Title: Slc3a2 Amino acid transporter heavy chain SLC3A2 in Rattus norvegicus [Q794F9]

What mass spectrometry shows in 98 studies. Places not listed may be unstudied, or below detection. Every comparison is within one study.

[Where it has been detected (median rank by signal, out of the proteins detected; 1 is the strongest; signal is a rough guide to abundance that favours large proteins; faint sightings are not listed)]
- cardiac fibroblasts; #100 of 2800 (1 study)
- cortical neurons; #200 of 3300 (2 studies, 120 to 270)
- cerebellar white matter; #260 of 4900 (1 study)
- trigeminal ganglion; #270 of 4800 (1 study)
- glomerulus; #320 of 6200 (1 study)
- frontal cortex; #310 of 5800 (2 studies, 100 to 520)
- kidney tubules; #320 of 5900 (1 study)
- R28 cells; #280 of 4200 (1 study)
- cerebellum molecular layer; #330 of 5100 (1 study)
- cultured neuronal cells; #390 of 6300 (1 study)
- medial amygdala; #340 of 4500 (1 study)
- cerebral cortex; #330 of 3900 (1 study)
- neocortex; #320 of 3300 (1 study)
- hippocampus; #360 of 4000 (11 studies, middle half 300 to 460)
- spinal cord; #460 of 5500 (4 studies, 370 to 1100)
- lateral septum; #420 of 3800 (1 study)
- INS-1 832/13 cells; #390 of 3200 (1 study)
- cochlea; #310 of 2000 (1 study)
- cardiomyocyte-neuron co-culture; #340 of 2500 (1 study)
- INS-1 cells; #500 of 5000 (1 study)
- kidney; #470 of 4000 (6 studies, 390 to 660)
- spermatocytes; #490 of 4300 (1 study)
- nucleus accumbens; #580 of 5900 (2 studies, 380 to 790)
- astrocytes; #480 of 3700 (1 study)
- bone marrow mesenchymal stromal cells; #720 of 7300 (1 study)
- spermatids; #560 of 4200 (1 study)
- retina; #240 of 690 (1 study)
- NR8383 cells; #560 of 3700 (2 studies, 380 to 740)
- brain; #520 of 3000 (8 studies, middle half 340 to 540)
- spinal dorsal horn; #390 of 1700 (1 study)
- NR8383 macrophages; #360 of 1300 (1 study)
- INS-1E cells; #800 of 6300 (2 studies, 710 to 880)
- Sertoli cells; #680 of 4400 (1 study)
- testis; #580 of 3000 (4 studies, 370 to 610)
- submandibular gland; #760 of 4700 (1 study)
- intestinal fluid; #250 of 480 (1 study)
- oligodendrocyte precursor cells; #670 of 3400 (1 study)
- blood; #430 of 1400 (1 study)
- skin; #350 of 780 (1 study)
- RCS cells; #730 of 3400 (1 study)
- cardiomyocytes; #770 of 3500 (4 studies, 330 to 1100)
- biotube graft; #560 of 1600 (1 study)
- urine; #660 of 1900 (1 study)
- ovary; #770 of 2400 (1 study)
- heart primordium; #1400 of 7200 (1 study)
- neurointermediate lobe of pituitary; #1400 of 7400 (2 studies, 1200 to 1700)
- prostate; #1000 of 3900 (1 study)
- medial prefrontal cortex; #1200 of 4500 (1 study)
- C6 cells; #680 of 1300 (1 study)
- primitive heart tube; #1700 of 7100 (1 study)
- lung; #1500 of 5100 (3 studies, 1300 to 1700)
- thymus; #1300 of 3800 (1 study)
- bronchoalveolar lavage fluid; #740 of 1100 (1 study)
- skeletal muscle; #1300 of 3400 (1 study)
- visual cortex; #1000 of 1900 (1 study)
- atrial cardiomyocytes; #1600 of 4400 (1 study)
- spleen; #1400 of 2600 (1 study)
- PC12 cells; #1800 of 3700 (2 studies, 940 to 2700)
- heart ventricle; #1400 of 2100 (1 study)
- left atrium; #2400 of 5600 (1 study)
- right atrium; #2600 of 5700 (1 study)
- liver; #2200 of 4100 (4 studies, 2000 to 3900)
- right ventricle; #3300 of 5300 (1 study)
- heart; #3700 of 6500 (2 studies, 3200 to 4300)
- left ventricle; #3400 of 5400 (1 study)

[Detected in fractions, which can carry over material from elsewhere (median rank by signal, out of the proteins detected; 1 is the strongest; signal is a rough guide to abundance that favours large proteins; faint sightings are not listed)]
- cortical neurons, cell surface; #8 of 830 (1 study)
- L6 myoblasts, membranes; #52 of 6200 (1 study)
- hippocampus, synaptosomes; #140 of 2100 (1 study)
- frontal cortex, synaptosomes; #310 of 6700 (1 study)
- cardiomyocytes, membranes and myofilaments; #150 of 1500 (1 study)
- PC12 cells, culture medium; #180 of 1600 (2 studies, 170 to 190)
- striatum, membranes; #220 of 2400 (1 study)
- hippocampus, synaptoneurosomes; #290 of 3800 (1 study)
- prefrontal cortex, synaptosomes; #220 of 1800 (1 study)
- INS-1E cells, nucleus; #560 of 9300 (1 study)
- cultured neurons, membranes; #290 of 2300 (1 study)
- cultured neuronal cells, culture medium; #490 of 2900 (1 study)
- INS-1E cells, membranes; #1000 of 9300 (1 study)
- brain, synaptic vesicles; #720 of 3200 (1 study)

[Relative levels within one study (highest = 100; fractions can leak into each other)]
- brain 100, kidney 85, testis 77, spleen 14, down to liver 4
- kidney 100, testis 92, lung 31, skeletal muscle 27
- angiotumoroids 100, microvascular fragment spheroids 56, tumor cell spheroids 16
- fractions of INS-1E cells: nucleus 100, whole 37, membranes 26, cytoplasm 2

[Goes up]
- angiotumoroids of primary rat breast tumor cells co-cultured with adipose-derived microvascular fragments in low-attachment culture vs spheroids of primary rat breast tumor cells grown in low-attachment culture; angiotumoroid (tumor cells plus microvascular fragments) vs tumor cell spheroid: 6.2× (n=4)
- angiotumoroids of primary rat breast tumor cells co-cultured with adipose-derived microvascular fragments in low-attachment culture vs spheroids of rat adipose-derived microvascular fragments grown in low-attachment culture; angiotumoroid (tumor cells plus microvascular fragments) vs microvascular fragment spheroid: 1.7× (n=4)
- colonic epithelial cells isolated from male Wistar Munich rats; bile acid diet (1% w/w, 10 days) vs control diet: 1.3× (n=5)
- hippocampus of 8.5-month-old male rats; NHE6 knockout vs wild type: 1.3× (n=7)
- neonatal rat ventricular myocytes in culture; Tbx18 transduction vs GFP transduction: 1.4× (n=5)
- rat alveolar macrophage NR8383 cells; iE-DAP (24 h) vs untreated: 1.6× (n=4)

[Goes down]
- membrane-enriched fraction of rat L6 myoblast cell line differentiated into myotubes; 3 days of differentiation vs undifferentiated myoblasts: 1.9× (n=3)
- membrane-enriched fraction of rat L6 myoblast cell line differentiated into myotubes; 7-day myotubes vs undifferentiated myoblasts: 2.4× (n=3)

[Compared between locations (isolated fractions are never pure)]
- Rattus norvegicus brain; synaptic vesicle fraction vs synaptosome fraction: 3.6× lower (n=3)
- Rattus norvegicus; cardiac fibroblasts vs cardiomyocytes: 2.7× higher (n=3)
- femoral bone tissue of rats; defect callus with scaffold vs contralateral bone, diabetic rats, 21 days: 1.6× lower (n=4)
- Rattus norvegicus INS-1E cells; cytoplasm vs total lysate: 19× lower (n=3)
- Rattus norvegicus INS-1E cells; membrane fraction vs total lysate: 1.6× lower (n=3)
- Rattus norvegicus INS-1E cells; nucleus vs total lysate: 2.6× higher (n=3)
- Rattus norvegicus; kidney vs lung: 6.9× higher (n=8, technical repeats)
- heart tissue of rats; left atrium vs left ventricle: 2.8× higher (n=3)
- Rattus norvegicus; liver vs brain: 24× lower (n=8, technical repeats)
- Rattus norvegicus; lung vs kidney: 3.5× lower (n=4)
- Rattus norvegicus; leg muscle vs kidney: 3.3× lower (n=4)
- Rattus norvegicus; testis vs liver, both fresh frozen: 21× higher (n=4)

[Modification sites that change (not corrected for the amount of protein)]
- S2 phosphorylation (Q794F9): differentiated rat L6 myotubes; hyperosmotic stress vs untreated: 2.3× higher (n=3)